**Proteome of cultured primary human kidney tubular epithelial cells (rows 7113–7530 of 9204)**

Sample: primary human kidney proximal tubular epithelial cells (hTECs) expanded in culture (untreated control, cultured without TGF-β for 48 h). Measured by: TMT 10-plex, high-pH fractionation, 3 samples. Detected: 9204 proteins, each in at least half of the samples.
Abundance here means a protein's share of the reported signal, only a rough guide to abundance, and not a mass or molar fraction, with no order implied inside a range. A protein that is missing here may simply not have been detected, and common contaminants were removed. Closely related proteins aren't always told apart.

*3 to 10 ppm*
ABHD17B Alpha/beta hydrolase domain-containing protein 17B [Q5VST6]
AGGF1 Angiogenic factor with G patch and FHA domains 1 [Q8N302]
AIG1 Androgen-induced gene 1 protein [Q9NVV5]
AKR7A3 Aldo-keto reductase family 7 member A3 [O95154]
AKTIP AKT-interacting protein [Q9H8T0]
ALG12 Dol-P-Man:Man(7)GlcNAc(2)-PP-Dol alpha-1,6-mannosyltransferase [Q9BV10]
ANGEL1 Protein angel homolog 1 [Q9UNK9]
ANKRD1 Ankyrin repeat domain-containing protein 1 [Q15327]
ANKS3 Ankyrin repeat and SAM domain-containing protein 3 [Q6ZW76]
AP1S2 AP-1 complex subunit sigma-2 [P56377]
AP1S3 AP-1 complex subunit sigma-3 [B8ZZZ1]
APOL3 Apolipoprotein L3 [O95236]
AREL1 Apoptosis-resistant E3 ubiquitin protein ligase 1 [O15033]
ARHGAP26 Rho GTPase-activating protein 26 [Q9UNA1]
ARHGAP42 Rho GTPase-activating protein 42 [A6NI28]
ARL13B ADP-ribosylation factor-like protein 13B [Q3SXY8]
ARSE Arylsulfatase E [F5H324]
ASAP3 Arf-GAP with SH3 domain, ANK repeat and PH domain-containing protein 3 [Q8TDY4]
ASRGL1 Isoaspartyl peptidase/L-asparaginase [Q7L266]
ASXL2 Putative Polycomb group protein ASXL2 [Q76L83]
ATAT1 Alpha-tubulin N-acetyltransferase 1 [Q5SQI0]
ATG14 Beclin 1-associated autophagy-related key regulator [Q6ZNE5]
ATP6V0A4 V-type proton ATPase 116 kDa subunit a 4 [Q9HBG4]
ATP8B3 Phospholipid-transporting ATPase IK [O60423]
AZI2 5-azacytidine-induced protein 2 [Q9H6S1]
BARD1 BRCA1-associated RING domain protein 1 [Q99728]
BCL7A B-cell CLL/lymphoma 7 protein family member A [Q4VC05]
BEND3 BEN domain-containing protein 3 [Q5T5X7]
BMPR1A Bone morphogenetic protein receptor type-1A [P36894]
BORCS7 BLOC-1-related complex subunit 7 [Q96B45]
BRMS1 Breast cancer metastasis suppressor 1, isoform CRA_c [G5E9I4]
BRPF1 Peregrin [P55201]
BTBD1 BTB/POZ domain-containing protein 1 [Q9H0C5]
BTBD7 BTB/POZ domain-containing protein 7 [Q9P203]
BTBD8 BTB/POZ domain-containing protein 8 [Q5XKL5]
BTBD9 BTB/POZ domain-containing protein 9 [Q96Q07]
C11orf52 Uncharacterized protein C11orf52 [Q96A22]
C5orf22 UPF0489 protein C5orf22 [Q49AR2]
C8orf88 Uncharacterized protein C8orf88 [P0DMB2]
CACNB3 Voltage-dependent L-type calcium channel subunit beta-3 [P54284]
CACNB4 Voltage-dependent L-type calcium channel subunit beta-4 [E7EN11]
CAPNS2 Calpain small subunit 2 [Q96L46]
CARD6 Caspase recruitment domain-containing protein 6 [Q9BX69]
CASP1 Caspase-1 [P29466]
CASP9 Caspase-9 [P55211]
CCDC61 Centrosomal protein CCDC61 [Q9Y6R9]
CCDC97 Coiled-coil domain-containing protein 97 [Q96F63]
CD70 CD70 antigen [P32970]
CD99L2 CD99 antigen-like protein 2 [Q8TCZ2]
CDH3 Cadherin-3 [P22223]
CDKN2AIPNL CDKN2AIP N-terminal-like protein [Q96HQ2]
CELF2 CUGBP Elav-like family member 2 [E9PC62]
CEP104 Centrosomal protein of 104 kDa [O60308]
CEP63 Centrosomal protein of 63 kDa [Q96MT8]
CEPT1 Choline/ethanolaminephosphotransferase 1 [Q9Y6K0]
CETN3 Centrin-3 [O15182]
CFI Complement factor I [P05156]
CKS1B Cyclin-dependent kinases regulatory subunit 1 [P61024]
CLCN5 H(+)/Cl(-) exchange transporter 5 [P51795]
CLDN4 Claudin-4 [O14493]
CLIP4 CAP-Gly domain-containing linker protein 4 [B5MCH3]
CLMP CXADR-like membrane protein [Q9H6B4]
CLOCK Circadian locomoter output cycles protein kaput [O15516]
COA5 Cytochrome c oxidase assembly factor 5 [Q86WW8]
COA6 Cytochrome c oxidase assembly factor 6 homolog [Q5JTJ3]
COL15A1 Collagen alpha-1(XV) chain [A0A087X0K0]
COL16A1 Collagen alpha-1(XVI) chain [Q07092]
COMMD3 COMM domain-containing protein 3 [Q9UBI1]
COPRS Coordinator of PRMT5 and differentiation stimulator [Q9NQ92]
COX11 Cytochrome c oxidase assembly protein COX11, mitochondrial [Q9Y6N1]
COX18 Cytochrome c oxidase assembly protein COX18, mitochondrial [Q8N8Q8]
COX19 Cytochrome c oxidase assembly protein COX19 [Q49B96]
CRTC3 CREB-regulated transcription coactivator 3 [Q6UUV7]
CTC1 CST complex subunit CTC1 [Q2NKJ3]
CTDSP1 Carboxy-terminal domain RNA polymerase II polypeptide A small phosphatase 1 [Q9GZU7]
CTF1 Cardiotrophin-1 [Q16619]
CUEDC1 CUE domain-containing protein 1 [Q9NWM3]
CXXC5 CXXC-type zinc finger protein 5 [Q7LFL8]
CYB561 Cytochrome b561 [F5H757]
CYP2U1 Cytochrome P450 2U1 [Q7Z449]
CYP4F11 Cytochrome P450 4F11 [Q9HBI6]
CYTH2 Cytohesin-2 [Q99418]
DALRD3 DALR anticodon-binding domain-containing protein 3 [Q5D0E6]
DCAF15 DDB1- and CUL4-associated factor 15 [Q66K64]
DCBLD1 Discoidin, CUB and LCCL domain-containing protein 1 [Q8N8Z6]
DDHD1 Phospholipase DDHD1 [Q8NEL9]
DDX59 Probable ATP-dependent RNA helicase DDX59 [Q5T1V6]
DENND1A DENN domain-containing protein 1A [Q8TEH3]
DENND5B DENN domain-containing protein 5B [G3V1S3]
DHX58 ATP-dependent RNA helicase DHX58 [Q96C10]
DIRC2 DIRC2 protein [Q05BS2]
DLG3 Discs, large homolog 3 (Neuroendocrine-dlg, Drosophila), isoform CRA_b [Q5JUW8]
DNAAF9 Dynein axonemal assembly factor 9 [Q5TEA3]
DNAJA4 DnaJ homolog subfamily A member 4 [Q8WW22]
DPH6 Diphthine--ammonia ligase [Q7L8W6]
DSEL Dermatan-sulfate epimerase-like protein [Q8IZU8]
DTD2 D-aminoacyl-tRNA deacylase 2 [Q96FN9]
DTWD2 tRNA-uridine aminocarboxypropyltransferase 2 [Q8NBA8]
DXO Decapping and exoribonuclease protein [O77932]
DYNC2I2 Cytoplasmic dynein 2 intermediate chain 2 [Q96EX3]
DYNC2LI1 Cytoplasmic dynein 2 light intermediate chain 1 [Q8TCX1]
EEF1AKMT1 EEF1A lysine methyltransferase 1 [Q8WVE0]
EEF2KMT Protein-lysine N-methyltransferase EEF2KMT [Q96G04]
EFS Embryonal Fyn-associated substrate [O43281]
EIF5A2 Eukaryotic translation initiation factor 5A-2 [Q9GZV4]
ELL RNA polymerase II elongation factor ELL [P55199]
ELMO3 Engulfment and cell motility protein 3 [F8W9E7]
EPHX2 Bifunctional epoxide hydrolase 2 [P34913]
EPS8L1 Epidermal growth factor receptor kinase substrate 8-like protein 1 [B4DKV7]
ERCC1 DNA excision repair protein ERCC-1 [K7EP14]
ESRP2 Epithelial splicing regulatory protein 2 [Q9H6T0]
EVL Ena/VASP-like protein [Q9UI08]
FAM117B Protein FAM117B [Q6P1L5]
FAM204A Protein FAM204A [Q9H8W3]
FAM210B Protein FAM210B, mitochondrial [Q96KR6]
FAM89B Leucine repeat adapter protein 25 [Q8N5H3]
FBXL12 F-box/LRR-repeat protein 12 [Q9NXK8]
FBXL19 F-box/LRR-repeat protein 19 [H7C112]
FBXL3 F-box/LRR-repeat protein 3 [Q9UKT7]
FBXO31 F-box only protein 31 [Q5XUX0]
FCGRT IgG receptor FcRn large subunit p51 [P55899]
FEM1B Protein fem-1 homolog B [Q9UK73]
FES Tyrosine-protein kinase Fes/Fps [P07332]
FIGN Fidgetin [Q5HY92]
FITM2 Acyl-coenzyme A diphosphatase FITM2 [Q8N6M3]
FMC1 Protein FMC1 homolog [Q96HJ9]
FOXP4 Forkhead box protein P4 [B7ZBM3]
FSTL3 Follistatin-related protein 3 [O95633]
FUOM Fucose mutarotase [X6R6T9]
GARS Glycine--tRNA ligase [H7C443]
GEMIN2 Gem-associated protein 2 [O14893]
GFOD2 Glucose-fructose oxidoreductase domain-containing protein 2 [Q3B7J2]
GGNBP2 Gametogenetin-binding protein 2 [Q9H3C7]
GID4 Glucose-induced degradation protein 4 homolog [Q8IVV7]
GLIS3 Zinc finger protein GLIS3 [Q8NEA6]
GON4L GON-4-like protein [Q3T8J9]
GPBP1L1 Vasculin-like protein 1 [Q9HC44]
GRAMD4 GRAM domain-containing protein 4 [Q6IC98]
GRPEL2 GrpE protein homolog 2, mitochondrial [Q8TAA5]
GTF3A Transcription factor IIIA [Q92664]
GTPBP3 5-taurinomethyluridine-[tRNA] synthase subunit GTPB3, mitochondrial [Q969Y2]
HAPLN1 Hyaluronan and proteoglycan link protein 1 [P10915]
HAUS8 HAUS augmin-like complex subunit 8 [Q9BT25]
HDAC3 Histone deacetylase 3 [O15379]
HEMK2 Methyltransferase HEMK2 [Q9Y5N5]
HERC5 E3 ISG15--protein ligase HERC5 [Q9UII4]
HEXD Hexosaminidase D [Q8WVB3]
HRH1 Histamine H1 receptor [P35367]
HSP90AA2P Heat shock protein HSP 90-alpha A2 [Q14568]
HUS1 Checkpoint protein HUS1 [O60921]
IFT20 Intraflagellar transport protein 20 homolog [Q8IY31]
IGFBP2 Insulin-like growth factor-binding protein 2 [P18065]
IL13RA1 Interleukin-13 receptor subunit alpha-1 [P78552]
IL17RA Interleukin-17 receptor A [Q96F46]
IPP Actin-binding protein IPP [Q9Y573]
IRF5 Interferon regulatory factor 5 [Q13568]
ITPKA Inositol-trisphosphate 3-kinase A [P23677]
JMJD4 2-oxoglutarate and iron-dependent oxygenase JMJD4 [Q9H9V9]
KAT5 Histone acetyltransferase KAT5 [Q92993]
KBTBD8 Kelch repeat and BTB domain-containing protein 8 [Q8NFY9]
KCNAB2 Voltage-gated potassium channel subunit beta-2 [Q13303]
KCNJ15 ATP-sensitive inward rectifier potassium channel 15 [Q99712]
KCNK6 Potassium channel subfamily K member 6 [Q9Y257]
KCTD18 BTB/POZ domain-containing protein KCTD18 [Q6PI47]
KIF5A Kinesin heavy chain isoform 5A [Q12840]
KLF16 Krueppel-like factor 16 [Q9BXK1]
KLHL12 Kelch-like protein 12 [Q53G59]
KLHL20 Kelch-like protein 20 [Q9Y2M5]
LCOR Ligand-dependent corepressor [Q96JN0]
LENG1 Leukocyte receptor cluster member 1 [Q96BZ8]
LGALSL Galectin-related protein [Q3ZCW2]
LIF Leukemia inhibitory factor [P15018]
LOX Protein-lysine 6-oxidase [P28300]
LPAR1 LPAR1 protein [Q6GPG7]
LRRC20 Leucine-rich repeat-containing protein 20 [Q8TCA0]
LRRC58 Leucine-rich repeat-containing protein 58 [Q96CX6]
LTO1 Protein LTO1 homolog [Q8WV07]
LYRM9 LYR motif-containing protein 9 [D6RFL2]
MANBAL Protein MANBAL [Q9NQG1]
MAP1LC3A Microtubule-associated protein 1 light chain 3 alpha [Q9H492]
MAP3K6 Mitogen-activated protein kinase kinase kinase 6 [O95382]
MARCH7 E3 ubiquitin-protein ligase MARCH7 [F5H6W4]
MBD4 Methyl-CpG-binding domain protein 4 [O95243]
MCL1 Induced myeloid leukemia cell differentiation protein Mcl-1 [Q07820]
MED10 Mediator of RNA polymerase II transcription subunit 10 [Q9BTT4]
MED26 Mediator of RNA polymerase II transcription subunit 26 [O95402]
MED7 Mediator of RNA polymerase II transcription subunit 7 [O43513]
MELTF Melanotransferrin [P08582]
METTL7A Methyltransferase-like protein 7A [F8VQX6]
MEX3B RNA-binding protein MEX3B [Q6ZN04]
MFSD4B Sodium-dependent glucose transporter 1 [Q5TF39]
MFSD8 Major facilitator superfamily domain-containing protein 8 [Q8NHS3]
MIB2 E3 ubiquitin-protein ligase MIB2 [E9PD12]
MLLT3 Protein AF-9 [P42568]
MMP15 Matrix metalloproteinase-15 [P51511]
MNS1 Meiosis-specific nuclear structural protein 1 [Q8NEH6]
MORC4 MORC family CW-type zinc finger protein 4 [Q8TE76]
MOXD1 DBH-like monooxygenase protein 1 [Q6UVY6]
MPP7 MAGUK p55 subfamily member 7 [Q5T2T1]
MPV17L2 Mpv17-like protein 2 [Q567V2]
MRPL52 Large ribosomal subunit protein mL52 [Q86TS9]
MT-CYB Cytochrome b [P00156]
MT-ND5 NADH-ubiquinone oxidoreductase chain 5 [P03915]
MTARC1 Mitochondrial amidoxime-reducing component 1 [Q5VT66]
MTFMT Methionyl-tRNA formyltransferase, mitochondrial [Q96DP5]
MVB12A Multivesicular body subunit 12A [Q96EY5]
MYB Transcriptional activator Myb [P10242]
NAA38 N-alpha-acetyltransferase 38, NatC auxiliary subunit [Q9BRA0]
NACC2 Nucleus accumbens-associated protein 2 [Q96BF6]
NAP1L5 Nucleosome assembly protein 1-like 5 [Q96NT1]
NBL1 Neuroblastoma suppressor of tumorigenicity 1 [A3KFI1]
NCAPG2 Condensin-2 complex subunit G2 [Q86XI2]
NDUFAF6 NADH dehydrogenase (ubiquinone) complex I, assembly factor 6 [Q330K2]
NFIA Nuclear factor 1 [B1AKN7]
NFKBIL1 NF-kappa-B inhibitor-like protein 1 [Q9UBC1]
NGRN Neugrin [Q9NPE2]
NIPAL3 NIPA-like protein 3 [Q6P499]
NOL4L Nucleolar protein 4-like [A0A087X0N3]
NOSTRIN Nostrin [Q8IVI9]
NR2F6 Nuclear receptor subfamily 2 group F member 6 [P10588]
NTNG1 Netrin-G1 [Q9Y2I2]
NUAK2 NUAK family SNF1-like kinase 2 [Q9H093]
NUBPL Iron-sulfur cluster transfer protein NUBPL [Q8TB37]
NUPL2 Nucleoporin-like protein 2 [C9JYA1]
NYNRIN Protein NYNRIN [Q9P2P1]
OASL 2'-5'-oligoadenylate synthase-like protein [Q15646]
OBI1 ORC ubiquitin ligase 1 [Q5W0B1]
OCLN Occludin [Q16625]
P4HA3 Prolyl 4-hydroxylase subunit alpha-3 [Q7Z4N8]
PAG1 Phosphoprotein associated with glycosphingolipid-enriched microdomains 1 [Q9NWQ8]
PALMD Palmdelphin [Q9NP74]
PAOX Peroxisomal N(1)-acetyl-spermine/spermidine oxidase [Q6QHF9]
PAPOLG Poly(A) polymerase gamma [Q9BWT3]
PARP8 Poly [ADP-ribose] polymerase [E9PFI7]
PCGF2 Polycomb group RING finger protein 2 [P35227]
PDCD7 Programmed cell death protein 7 [Q8N8D1]
PDE1A Dual specificity calcium/calmodulin-dependent 3',5'-cyclic nucleotide phosphodiesterase 1A [P54750]
PDE8A High affinity cAMP-specific and IBMX-insensitive 3',5'-cyclic phosphodiesterase 8A [O60658]
PDF Peptide deformylase, mitochondrial [Q9HBH1]
PEDS1 Plasmanylethanolamine desaturase 1 [A5PLL7]
PGS1 CDP-diacylglycerol--glycerol-3-phosphate 3-phosphatidyltransferase, mitochondrial [Q32NB8]
PHETA2 Sesquipedalian-2 [Q6ICB4]
PHTF2 Protein PHTF2 [Q8N3S3]
PIGH Phosphatidylinositol N-acetylglucosaminyltransferase subunit H [H0YLY9]
PIGN GPI ethanolamine phosphate transferase 1 [O95427]
PITPNC1 Cytoplasmic phosphatidylinositol transfer protein 1 [E7EU35]
PJA1 E3 ubiquitin-protein ligase Praja-1 [Q8NG27]
PLA2G12A Group XIIA secretory phospholipase A2 [Q9BZM1]
PLAAT3 Phospholipase A and acyltransferase 3 [P53816]
PLEKHA4 Pleckstrin homology domain-containing family A member 4 [Q9H4M7]
PLEKHF1 Pleckstrin homology domain-containing family F member 1 [Q96S99]
PLEKHJ1 Pleckstrin homology domain-containing family J member 1 [Q9NW61]
PLPP3 Phospholipid phosphatase 3 [O14495]
PLSCR4 Phospholipid scramblase 4 [E9PHR9]
PLXDC2 Plexin domain-containing protein 2 [Q6UX71]
PLXNA4 Plexin-A4 [Q9HCM2]
PMF1 Polyamine-modulated factor 1 [Q6P1K2]
POLG2 DNA polymerase subunit gamma-2 [Q9UHN1]
POLL DNA polymerase lambda [Q9UGP5]
POU2F1 POU domain, class 2, transcription factor 1 [P14859]
POU3F3 POU domain, class 3, transcription factor 3 [P20264]
PPP1R14A Protein phosphatase 1 regulatory subunit 14A [Q96A00]
PPP1R3B Protein phosphatase 1 regulatory subunit 3B [Q86XI6]
PRDM10 PR domain zinc finger protein 10 [Q9NQV6]
PRDM15 PR domain zinc finger protein 15 [E7ER26]
PRICKLE1 Prickle-like protein 1 [Q96MT3]
PRKD3 Serine/threonine-protein kinase D3 [O94806]
PRPH Peripherin [P41219]
PRR14L Protein PRR14L [Q5THK1]
PRRG1 Transmembrane gamma-carboxyglutamic acid protein 1 [O14668]
PTX3 Pentraxin-related protein PTX3 [P26022]
RAD18 E3 ubiquitin-protein ligase RAD18 [Q9NS91]
RALGPS2 Ras-specific guanine nucleotide-releasing factor RalGPS2 [Q86X27]
RBM23 Probable RNA-binding protein 23 [G3V5Z6]
RCBTB1 RCC1 and BTB domain-containing protein 1 [Q8NDN9]
REL Proto-oncogene c-Rel [Q04864]
RFFL E3 ubiquitin-protein ligase rififylin [Q8WZ73]
RGPD5 RANBP2-like and GRIP domain-containing protein 5/6 [Q99666]
RGS19 Regulator of G-protein signaling 19 [P49795]
RGS20 Regulator of G-protein signaling 20 [O76081]
RILPL2 RILP-like protein 2 [Q969X0]
RIN2 Ras and Rab interactor 2 [Q8WYP3]
RIPK4 Receptor-interacting serine/threonine-protein kinase 4 [P57078]
RNASEH1 Ribonuclease H1 [O60930]
RNF115 E3 ubiquitin-protein ligase RNF115 [Q9Y4L5]
RNF126 E3 ubiquitin-protein ligase RNF126 [Q9BV68]
RNF141 RING finger protein 141 [E9PLX2]
RNF216 E3 ubiquitin-protein ligase RNF216 [Q9NWF9]
RNF41 E3 ubiquitin-protein ligase NRDP1 [F8VVY2]
RNF7 RING-box protein 2 [Q9UBF6]
RPP25 Ribonuclease P protein subunit p25 [Q9BUL9]
RRM2 Ribonucleoside-diphosphate reductase subunit M2 [P31350]
RUNDC1 RUN domain-containing protein 1 [Q96C34]
S100A3 Protein S100-A3 [P33764]
SARAF Store-operated calcium entry-associated regulatory factor [Q96BY9]
SAT2 Thialysine N-epsilon-acetyltransferase [Q96F10]
SCAP Sterol regulatory element-binding protein cleavage-activating protein [Q12770]
SCD5 Stearoyl-CoA desaturase 5 [Q86SK9]
SDC3 Syndecan-3 [O75056]
SDHAF2 Succinate dehydrogenase assembly factor 2, mitochondrial [Q9NX18]
SDHAF3 Succinate dehydrogenase assembly factor 3, mitochondrial [Q9NRP4]
SDHAF4 Succinate dehydrogenase assembly factor 4, mitochondrial [Q5VUM1]
SEC61A2 Protein transport protein Sec61 subunit alpha isoform 2 [Q9H9S3]
SERPINB11 Serpin B11 [A0A096LP68]
SETD6 N-lysine methyltransferase SETD6 [Q8TBK2]
SETMAR Histone-lysine N-methyltransferase SETMAR [Q53H47]
SFT2D3 Vesicle transport protein SFT2C [Q587I9]
SFXN5 Sideroflexin-5 [Q8TD22]
SGIP1 SH3-containing GRB2-like protein 3-interacting protein 1 [Q9BQI5]
SH3BGRL2 SH3 domain-binding glutamic acid-rich-like protein 2 [Q9UJC5]
SH3BP5 SH3 domain-binding protein 5 [O60239]
SHROOM4 Protein Shroom4 [Q9ULL8]
SKIL Ski-like protein [P12757]
SLC2A10 Solute carrier family 2, facilitated glucose transporter member 10 [O95528]
SLC2A6 Solute carrier family 2, facilitated glucose transporter member 6 [Q9UGQ3]
SLC34A3 Sodium-dependent phosphate transport protein 2C [Q8N130]
SLC35A1 CMP-sialic acid transporter [P78382]
SLC35A2 UDP-galactose translocator [P78381]
SLC35C1 GDP-fucose transporter 1 [Q96A29]
SLC39A13 Solute carrier family 39 (Zinc transporter), member 13, isoform CRA_a [G3V1B2]
SLC6A8 Sodium- and chloride-dependent creatine transporter 1 [P48029]
SLX4IP Protein SLX4IP [Q5VYV7]
SMYD4 Protein-lysine N-methyltransferase SMYD4 [Q8IYR2]
SNAPC4 snRNA-activating protein complex subunit 4 [Q5SXM2]
SNTA1 Alpha-1-syntrophin [Q13424]
SPATA2 Spermatogenesis-associated protein 2 [Q9UM82]
SPHK2 Sphingosine kinase 2 [Q9NRA0]
SPNS2 Sphingosine-1-phosphate transporter SPNS2 [Q8IVW8]
SPRY4 Protein sprouty homolog 4 [Q9C004]
SSBP3 Single-stranded DNA-binding protein 3 [Q9BWW4]
SSC5D Soluble scavenger receptor cysteine-rich domain-containing protein SSC5D [A1L4H1]
SSSCA1 Sjoegren syndrome/scleroderma autoantigen 1 [G3V1B8]
ST3GAL2 CMP-N-acetylneuraminate-beta-galactosamide-alpha-2,3-sialyltransferase 2 [Q16842]
ST3GAL6 Type 2 lactosamine alpha-2,3-sialyltransferase [C9J480]
STAMBPL1 AMSH-like protease [Q96FJ0]
STK17A Serine/threonine-protein kinase 17A [Q9UEE5]
STX1A Syntaxin-1A [A8MZ54]
STYX Serine/threonine/tyrosine-interacting protein [Q8WUJ0]
SUPT7L STAGA complex 65 subunit gamma [O94864]
SUZ12 Polycomb protein SUZ12 [Q15022]
SVBP Small vasohibin-binding protein [Q8N300]
SVIP Small VCP/p97-interacting protein [Q8NHG7]
SYK Tyrosine-protein kinase SYK [P43405]
SYT13 Synaptotagmin-13 [Q7L8C5]
TAF12 Transcription initiation factor TFIID subunit 12 [Q16514]
TAPT1 Transmembrane anterior posterior transformation protein 1 homolog [Q6NXT6]
TATDN2 3'-5' RNA nuclease TATDN2 [Q93075]
TBC1D25 TBC1 domain family member 25 [Q3MII6]
TBP TATA-box-binding protein [Q32MN6]
TCEA3 Transcription elongation factor A protein 3 [O75764]
TCEAL1 Transcription elongation factor A protein-like 1 [Q15170]
TDP2 Tyrosyl-DNA phosphodiesterase 2 [O95551]
TFDP1 Transcription factor Dp-1 [Q14186]
TFEB Transcription factor EB [B0QYS7]
TINF2 TERF1-interacting nuclear factor 2 [Q9BSI4]
TLCD1 TLC domain-containing protein 1 [Q96CP7]
TLE4 Transducin-like enhancer protein 4 [Q04727]
TLK1 Serine/threonine-protein kinase tousled-like 1 [Q9UKI8]
TMEM104 Transmembrane protein 104 [Q8NE00]
TMEM154 Transmembrane protein 154 [A0A087WZ54]
TMEM175 Endosomal/lysosomal proton channel TMEM175 [Q9BSA9]
TMEM184B Transmembrane protein 184B [Q9Y519]
TMEM19 Transmembrane protein 19 [F8VRE8]
TMEM53 Transmembrane protein 53 [Q5TDE2]
TMEM9 Proton-transporting V-type ATPase complex assembly regulator TMEM9 [Q9P0T7]
TMEM94 Transmembrane protein 94 [Q12767]
TNFRSF21 Tumor necrosis factor receptor superfamily member 21 [O75509]
TNKS Poly [ADP-ribose] polymerase tankyrase-1 [O95271]
TRAF3IP2 E3 ubiquitin ligase TRAF3IP2 [O43734]
TRANK1 TPR and ankyrin repeat-containing protein 1 [O15050]
TREX1 Three-prime repair exonuclease 1 [Q9NSU2]
TRIM14 Tripartite motif-containing protein 14 [Q14142]
TRIM46 Tripartite motif-containing protein 46 [Q7Z4K8]
TRMT10A tRNA methyltransferase 10 homolog A [Q8TBZ6]
TRMT11 tRNA (guanine(10)-N(2))-methyltransferase TRMT11 [Q7Z4G4]
TRMT12 tRNA wybutosine-synthesizing protein 2 homolog [Q53H54]
TRUB2 Pseudouridylate synthase TRUB2, mitochondrial [O95900]
TSPAN10 Tetraspanin-10 [A0A087X235]
TSPAN15 Tetraspanin-15 [O95858]
TSPAN4 Tetraspanin-4 [E9PN41]
TTC33 Tetratricopeptide repeat protein 33 [Q6PID6]
TYW5 tRNA wybutosine-synthesizing protein 5 [A2RUC4]
UBBP4 Protein UBBP4 [J3QLP7]
UBE2J2 Ubiquitin-conjugating enzyme E2 J2 [Q8N2K1]
UBP1 Upstream-binding protein 1 [Q9NZI7]
UGT1A9 UDP-glucuronosyltransferase 1A9 [O60656]
UPRT Uracil phosphoribosyltransferase homolog [Q96BW1]
USP31 Ubiquitin carboxyl-terminal hydrolase 31 [Q70CQ4]
VPS37C Vacuolar protein sorting-associated protein 37C [A5D8V6]
VWA1 von Willebrand factor A domain-containing protein 1 [Q6PCB0]
WDR25 WD repeat-containing protein 25 [Q64LD2]
WDR53 WD repeat-containing protein 53 [Q7Z5U6]
YBEY Endoribonuclease YbeY [P58557]
YJU2 Splicing factor YJU2 [Q9BW85]
YJU2B Probable splicing factor YJU2B [P13994]
ZBTB1 Zinc finger and BTB domain-containing protein 1 [Q9Y2K1]
ZBTB7B Zinc finger and BTB domain-containing protein 7B [O15156]
ZC3H3 Zinc finger CCCH domain-containing protein 3 [Q8IXZ2]
ZC3H8 Zinc finger CCCH domain-containing protein 8 [Q8N5P1]
ZDHHC2 Palmitoyltransferase ZDHHC2 [Q9UIJ5]
ZDHHC3 Palmitoyltransferase [F8W6M3]
ZEB2 Zinc finger E-box-binding homeobox 2 [O60315]
ZER1 Protein zer-1 homolog [Q7Z7L7]
ZFHX4 Zinc finger homeobox protein 4 [Q86UP3]
ZHX1 Zinc fingers and homeoboxes protein 1 [Q9UKY1]
ZMAT3 Zinc finger matrin-type protein 3 [Q9HA38]
ZMYM1 Zinc finger MYM-type protein 1 [Q5SVZ6]
ZNF292 Zinc finger protein 292 [J3KNV1]
ZNF320 Zinc finger protein 320 [A2RRD8]
ZNF444 Zinc finger protein 444 [Q8N0Y2]
ZNF532 Zinc finger protein 532 [Q9HCE3]
ZNF608 Zinc finger protein 608 [Q9ULD9]
ZNF618 Zinc finger protein 618 [Q5T7W0]
ZNF667 Zinc finger protein 667 [Q5HYK9]
ZNF706 Zinc finger protein 706 [Q9Y5V0]
ZNF827 Zinc finger protein 827 [Q17R98]
ZNHIT3 Zinc finger HIT domain-containing protein 3 [Q15649]
ZSCAN25 Zinc finger and SCAN domain-containing protein 25 [Q6NSZ9]